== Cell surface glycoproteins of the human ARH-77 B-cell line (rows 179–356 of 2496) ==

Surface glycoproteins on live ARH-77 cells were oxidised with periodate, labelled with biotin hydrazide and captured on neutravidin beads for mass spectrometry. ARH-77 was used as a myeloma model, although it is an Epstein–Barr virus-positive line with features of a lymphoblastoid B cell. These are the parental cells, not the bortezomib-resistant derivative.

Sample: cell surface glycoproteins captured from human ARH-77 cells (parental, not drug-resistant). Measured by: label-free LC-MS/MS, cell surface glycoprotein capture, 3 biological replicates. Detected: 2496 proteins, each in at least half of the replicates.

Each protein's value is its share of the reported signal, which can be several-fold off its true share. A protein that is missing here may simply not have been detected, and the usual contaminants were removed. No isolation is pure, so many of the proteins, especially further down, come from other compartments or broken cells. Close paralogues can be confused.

Gene,Name,Amount (%),Found in,Annotated in
DHX9,ATP-dependent RNA helicase A,0.081,3/3,nucleus and nucleoplasm
MDN1,Midasin,0.081,3/3,nucleus and nucleolus
RPS8,Small ribosomal subunit protein eS8,0.08,3/3,cytoplasm and membrane
PHGDH,D-3-phosphoglycerate dehydrogenase,0.079,3/3,
RPL15,Large ribosomal subunit protein eL15,0.079,3/3,cytoplasm
DARS1,"Aspartate--tRNA ligase, cytoplasmic",0.078,3/3,cytoplasm and cytosol
CNNM4,Metal transporter CNNM4,0.078,3/3,cell membrane
XPO1,Exportin-1,0.077,3/3,cytoplasm and nucleus
LRPPRC,"Leucine-rich PPR motif-containing protein, mitochondrial",0.077,3/3,mitochondrion and nucleus
RARS1,"Arginine--tRNA ligase, cytoplasmic",0.076,3/3,cytoplasm and cytosol
SLC7A1,High affinity cationic amino acid transporter 1,0.076,3/3,cell membrane
LRRC8A,Volume-regulated anion channel subunit LRRC8A,0.076,3/3,cell membrane and lysosome
MYO1G,Unconventional myosin-Ig,0.075,3/3,cell membrane and cell projection
CHD4,Chromodomain-helicase-DNA-binding protein 4,0.075,3/3,nucleus and cytoplasm
RPL8,Large ribosomal subunit protein uL2,0.073,3/3,cytoplasm
RPL34,Large ribosomal subunit protein eL34,0.073,3/3,cytoplasm and cytosol
DDX24,ATP-dependent RNA helicase DDX24,0.073,3/3,cytoplasm and nucleus
RPS26/RPS26P11,Small ribosomal subunit protein eS26,0.072,3/3,cytoplasm and cytosol
SNRNP200,U5 small nuclear ribonucleoprotein 200 kDa helicase,0.072,3/3,nucleus
RPL32,Large ribosomal subunit protein eL32,0.071,3/3,cytoplasm
SMC3,Structural maintenance of chromosomes protein 3,0.071,3/3,nucleus and chromosome
SLC7A11,Cystine/glutamate transporter,0.071,3/3,cell membrane and cell projection
CD99,CD99 antigen,0.071,3/3,membrane
RPL38,Large ribosomal subunit protein eL38,0.071,3/3,cytoplasm
MCM6,DNA replication licensing factor MCM6,0.07,3/3,nucleus and chromosome
ITGAL,Integrin alpha-L,0.07,3/3,cell membrane
SLAMF1,Signaling lymphocytic activation molecule,0.07,3/3,cell membrane and secreted
RPL14,Large ribosomal subunit protein eL14,0.07,3/3,cytoplasm
MATR3,Matrin-3,0.07,3/3,nucleus
TRPV2,Transient receptor potential cation channel subfamily V member 2,0.07,3/3,cell membrane and cytoplasm
CTPS1,CTP synthase 1,0.07,3/3,cytoplasm and cytosol
DOCK2,Dedicator of cytokinesis protein 2,0.069,3/3,endomembrane system and cytoplasm
LARS1,"Leucine--tRNA ligase, cytoplasmic",0.069,3/3,cytoplasm
TTK,Dual specificity protein kinase TTK,0.069,3/3,
RPS7,Small ribosomal subunit protein eS7,0.068,3/3,cytoplasm and cytoskeleton
UFL1,E3 UFM1-protein ligase 1,0.068,3/3,endoplasmic reticulum and cytoplasm
DLAT,"Dihydrolipoyllysine-residue acetyltransferase component of pyruvate dehydrogenase complex, mitochondrial",0.068,3/3,mitochondrion
ECE1,Endothelin-converting enzyme 1,0.067,3/3,cell membrane
GFPT1,Glutamine--fructose-6-phosphate aminotransferase [isomerizing] 1,0.067,3/3,
CCT3,T-complex protein 1 subunit gamma,0.067,3/3,cytoplasm
FASN,Fatty acid synthase,0.066,3/3,cytoplasm and melanosome
RPS18,Small ribosomal subunit protein uS13,0.066,3/3,cytoplasm
LGALS1,Galectin-1,0.066,3/3,secreted and extracellular space
MYBBP1A,Myb-binding protein 1A,0.066,3/3,cytoplasm and nucleus
COPB1,Coatomer subunit beta,0.065,3/3,cytoplasm and Golgi
DSG2,Desmoglein-2,0.064,3/3,cell membrane and cell junction
GLUD1/GLUD2,"Glutamate dehydrogenase 1, mitochondrial",0.064,3/3,mitochondrion and endoplasmic reticulum
SFXN1,Sideroflexin-1,0.064,3/3,mitochondrion
RRP12,RRP12-like protein,0.063,3/3,nucleus and nucleolus
HNRNPC,Heterogeneous nuclear ribonucleoproteins C1/C2,0.063,3/3,nucleus
LRRC8D,Volume-regulated anion channel subunit LRRC8D,0.063,3/3,cell membrane and endoplasmic reticulum
PSMD3,26S proteasome non-ATPase regulatory subunit 3,0.063,3/3,
KMT2C,Histone-lysine N-methyltransferase 2C,0.063,3/3,nucleus
SLC25A6,ADP/ATP translocase 3,0.063,3/3,mitochondrion and membrane
FLVCR1,Choline/ethanolamine transporter FLVCR1,0.063,3/3,cell membrane and mitochondrion
GGT1,Glutathione hydrolase 1 proenzyme,0.062,3/3,cell membrane
NPTN,Neuroplastin,0.062,3/3,cell membrane and postsynaptic density
NUP205,Nuclear pore complex protein Nup205,0.062,3/3,nucleus and nuclear pore complex
ERAP2,Endoplasmic reticulum aminopeptidase 2,0.061,3/3,endoplasmic reticulum
SEMA7A,Semaphorin-7A,0.06,3/3,cell membrane
CD74,HLA class II histocompatibility antigen gamma chain,0.06,3/3,cell membrane and endoplasmic reticulum
ATP5MG,"ATP synthase F(0) complex subunit g, mitochondrial",0.06,3/3,mitochondrion
RAC2,Ras-related C3 botulinum toxin substrate 2,0.06,3/3,cytoplasm
PKM,Pyruvate kinase PKM,0.06,3/3,cytoplasm and nucleus
COPA,Coatomer subunit alpha,0.06,3/3,cytoplasm and Golgi
COPG1,Coatomer subunit gamma-1,0.06,3/3,cytoplasm and Golgi
RANBP2,E3 SUMO-protein ligase RanBP2,0.06,3/3,nucleus and nuclear pore complex
MCM4,DNA replication licensing factor MCM4,0.059,3/3,nucleus and chromosome
ITGAV,Integrin alpha-V,0.059,3/3,cell membrane and cell junction
RPN2,Dolichyl-diphosphooligosaccharide--protein glycosyltransferase subunit 2,0.059,3/3,endoplasmic reticulum
PFKP,"ATP-dependent 6-phosphofructokinase, platelet type",0.059,3/3,cytoplasm
RPS20,Small ribosomal subunit protein uS10,0.058,3/3,cytoplasm
ADAM10,Disintegrin and metalloproteinase domain-containing protein 10,0.058,3/3,cell membrane and Golgi
SLC30A1,Proton-coupled zinc antiporter SLC30A1,0.058,3/3,cell membrane and basolateral cell membrane
STAT1,Signal transducer and activator of transcription 1-alpha/beta,0.058,3/3,cytoplasm and nucleus
MPZL1,Myelin protein zero-like protein 1,0.057,3/3,membrane
SMC2,Structural maintenance of chromosomes protein 2,0.056,3/3,nucleus and cytoplasm
RPS27A/UBA52/UBB/…,Ubiquitin-ribosomal protein eS31 fusion protein,0.056,3/3,cytoplasm and nucleus
PRPF6,Pre-mRNA-processing factor 6,0.056,3/3,nucleus and nucleoplasm
HLA-A,"HLA class I histocompatibility antigen, A alpha chain",0.056,3/3,cell membrane and endoplasmic reticulum
ALCAM,CD166 antigen,0.055,3/3,cell membrane and cell projection
DKC1,H/ACA ribonucleoprotein complex subunit DKC1,0.055,3/3,nucleus and nucleolus
ATP2A2,Sarcoplasmic/endoplasmic reticulum calcium ATPase 2,0.055,3/3,endoplasmic reticulum and sarcoplasmic reticulum membrane
PDCD11,Protein RRP5 homolog,0.054,3/3,nucleus and nucleolus
VDAC2,Non-selective voltage-gated ion channel VDAC2,0.053,3/3,mitochondrion and membrane
ITGB2,Integrin beta-2,0.053,3/3,cell membrane and membrane raft
LILRB4,Leukocyte immunoglobulin-like receptor subfamily B member 4,0.053,3/3,cell membrane
SLC25A12,"Electrogenic aspartate/glutamate antiporter SLC25A12, mitochondrial",0.053,3/3,mitochondrion
PFKL,"ATP-dependent 6-phosphofructokinase, liver type",0.053,3/3,cytoplasm
RPS24,Small ribosomal subunit protein eS24,0.052,3/3,cytoplasm and nucleus
NPEPPS,Puromycin-sensitive aminopeptidase,0.052,3/3,cytoplasm and cytosol
INTS7,Integrator complex subunit 7,0.052,3/3,nucleus and chromosome
RPS13,Small ribosomal subunit protein uS15,0.052,3/3,cytoplasm and nucleus
EIF3A,Eukaryotic translation initiation factor 3 subunit A,0.052,3/3,cytoplasm
HEATR1,HEAT repeat-containing protein 1,0.052,3/3,nucleus and nucleolus
HNRNPA2B1,Heterogeneous nuclear ribonucleoproteins A2/B1,0.052,3/3,nucleus and nucleoplasm
UBR4,E3 ubiquitin-protein ligase UBR4,0.052,3/3,cytoplasm and cytoskeleton
ATP13A3,Polyamine-transporting ATPase 13A3,0.051,3/3,recycling endosome membrane and early endosome membrane
SLC6A6,Sodium- and chloride-dependent taurine transporter,0.051,3/3,cell membrane
SLC25A13,"Electrogenic aspartate/glutamate antiporter SLC25A13, mitochondrial",0.051,3/3,mitochondrion
NECTIN1,Nectin-1,0.051,3/3,cell membrane and cell junction
MARS1,"Methionine--tRNA ligase, cytoplasmic",0.051,3/3,cytoplasm and cytosol
SLC9A1,Sodium/hydrogen exchanger 1,0.051,3/3,cell membrane and basolateral cell membrane
NAT10,RNA cytidine acetyltransferase,0.05,3/3,nucleus and nucleolus
SEC61A1,Protein transport protein Sec61 subunit alpha isoform 1,0.05,3/3,endoplasmic reticulum
SLC39A14,Metal cation symporter ZIP14,0.05,3/3,cell membrane and apical cell membrane
IFI16,Gamma-interferon-inducible protein 16,0.05,3/3,nucleus and cytoplasm
UTP20,Small subunit processome component 20 homolog,0.05,3/3,nucleus and nucleolus
EVI2B,Protein EVI2B,0.049,3/3,membrane
ARHGEF2,Rho guanine nucleotide exchange factor 2,0.049,3/3,cytoplasm and cytoskeleton
HLA-C,"HLA class I histocompatibility antigen, C alpha chain",0.049,3/3,cell membrane and endoplasmic reticulum
NSUN2,RNA cytosine C(5)-methyltransferase NSUN2,0.048,3/3,nucleus and nucleolus
TRIM28,Transcription intermediary factor 1-beta,0.048,3/3,nucleus
NOC2L,Nucleolar complex protein 2 homolog,0.048,3/3,nucleus and nucleoplasm
EIF3B,Eukaryotic translation initiation factor 3 subunit B,0.048,3/3,cytoplasm and stress granule
MCM5,DNA replication licensing factor MCM5,0.048,3/3,nucleus and chromosome
CD300A,CMRF35-like molecule 8,0.048,3/3,cell membrane
KARS1,Lysine--tRNA ligase,0.048,3/3,cytoplasm and cytosol
MELTF,Melanotransferrin,0.047,3/3,cell membrane
LMAN1,Protein ERGIC-53,0.047,3/3,endoplasmic reticulum and Golgi
TRAP1,"Heat shock protein 75 kDa, mitochondrial",0.047,3/3,mitochondrion
TNPO3,Transportin-3,0.047,3/3,nucleus and cytoplasm
TECR,Very-long-chain enoyl-CoA reductase,0.047,3/3,endoplasmic reticulum
HADHA,"Trifunctional enzyme subunit alpha, mitochondrial",0.046,3/3,mitochondrion
TMEM30A,Cell cycle control protein 50A,0.046,3/3,membrane and cell membrane
PABPC1/PABPC3,Polyadenylate-binding protein 1,0.046,3/3,cytoplasm and stress granule
EFTUD2,116 kDa U5 small nuclear ribonucleoprotein component,0.045,3/3,nucleus
FARSA,Phenylalanine--tRNA ligase alpha subunit,0.045,3/3,cytoplasm
RPL10A,Large ribosomal subunit protein uL1,0.045,3/3,cytoplasm
RPS4X,"Small ribosomal subunit protein eS4, X isoform",0.044,3/3,cytoplasm and nucleus
RBM14,RNA-binding protein 14,0.044,3/3,nucleus and nucleolus
RPL35A,Large ribosomal subunit protein eL33,0.043,3/3,cytoplasm
NOP2,28S rRNA (cytosine(4447)-C(5))-methyltransferase,0.042,3/3,nucleus and nucleolus
SMC4,Structural maintenance of chromosomes protein 4,0.042,3/3,nucleus and cytoplasm
SFPQ,"Splicing factor, proline- and glutamine-rich",0.042,3/3,nucleus and cytoplasm
EMB,Embigin,0.042,3/3,cell membrane and synapse
PLXNA1,Plexin-A1,0.042,3/3,cell membrane
DDX17,Probable ATP-dependent RNA helicase DDX17,0.042,3/3,nucleus and nucleolus
KPNB1,Importin subunit beta-1,0.042,3/3,cytoplasm and nucleus
ALDH18A1,Delta-1-pyrroline-5-carboxylate synthase,0.041,3/3,mitochondrion
CD19,B-lymphocyte antigen CD19,0.041,3/3,cell membrane and membrane raft
NONO,Non-POU domain-containing octamer-binding protein,0.041,3/3,nucleus and nucleolus
ITGB5,Integrin beta-5,0.04,3/3,cell membrane
HUWE1,E3 ubiquitin-protein ligase HUWE1,0.04,3/3,cytoplasm and nucleus
DAG1,Dystroglycan 1,0.04,3/3,secreted and extracellular space
PTPN6,Tyrosine-protein phosphatase non-receptor type 6,0.04,3/3,cytoplasm and nucleus
EIF4A1,Eukaryotic initiation factor 4A-I,0.04,3/3,cytoplasm and perinuclear region
INSR,Insulin receptor,0.04,3/3,cell membrane and late endosome
LRRC8C,Volume-regulated anion channel subunit LRRC8C,0.04,3/3,cell membrane and endoplasmic reticulum
RAD50,DNA repair protein RAD50,0.04,3/3,nucleus and chromosome
SF3B3,Splicing factor 3B subunit 3,0.04,3/3,nucleus
KIF1B/KIF1A,Kinesin-like protein KIF1B,0.039,2/3,cytoplasm and cytoskeleton
DDX3X/DDX3Y,ATP-dependent RNA helicase DDX3X,0.039,3/3,cell membrane and nucleus
NOC3L,Nucleolar complex protein 3 homolog,0.039,3/3,nucleus and nucleolus
HADHB,"Trifunctional enzyme subunit beta, mitochondrial",0.039,3/3,mitochondrion and endoplasmic reticulum
FAM234A,Protein FAM234A,0.039,3/3,membrane
RAB3GAP2,Rab3 GTPase-activating protein non-catalytic subunit,0.039,3/3,cytoplasm and endoplasmic reticulum
DERL1,Derlin-1,0.039,3/3,endoplasmic reticulum
TOP1,DNA topoisomerase 1,0.038,3/3,nucleus and nucleolus
RPL5,Large ribosomal subunit protein uL18,0.038,3/3,cytoplasm and nucleus
HSP90AB2P,Putative heat shock protein HSP 90-beta 2,0.038,3/3,cytoplasm
ATP1A3,Sodium/potassium-transporting ATPase subunit alpha-3,0.038,3/3,cell membrane
ALDH1B1,"Aldehyde dehydrogenase X, mitochondrial",0.038,3/3,mitochondrion
P4HB,Protein disulfide-isomerase,0.037,3/3,endoplasmic reticulum and melanosome
DDX10,Probable ATP-dependent RNA helicase DDX10,0.037,3/3,cytoplasm and nucleus
NCLN,BOS complex subunit NCLN,0.037,3/3,endoplasmic reticulum
SLC16A1,Monocarboxylate transporter 1,0.037,3/3,cell membrane and basolateral cell membrane
GANAB,Neutral alpha-glucosidase AB,0.037,3/3,endoplasmic reticulum and Golgi
RAB1B/RAB1C,Ras-related protein Rab-1B,0.036,3/3,cytoplasm and membrane
SND1,Staphylococcal nuclease domain-containing protein 1,0.036,3/3,cytoplasm and nucleus
ADAR,Double-stranded RNA-specific adenosine deaminase,0.036,3/3,cytoplasm and nucleus
GTF2I,General transcription factor II-I,0.036,3/3,cytoplasm and nucleus
GTPBP4,GTP-binding protein 4,0.036,3/3,nucleus and nucleolus
PLXNC1,Plexin-C1,0.036,3/3,membrane
TUBB4A,Tubulin beta-4A chain,0.036,3/3,cytoplasm and cytoskeleton
SLC38A2,Sodium-coupled neutral amino acid symporter 2,0.035,3/3,cell membrane
RPLP2,Large ribosomal subunit protein P2,0.035,3/3,
ABCE1,ATP-binding cassette sub-family E member 1,0.035,3/3,cytoplasm and mitochondrion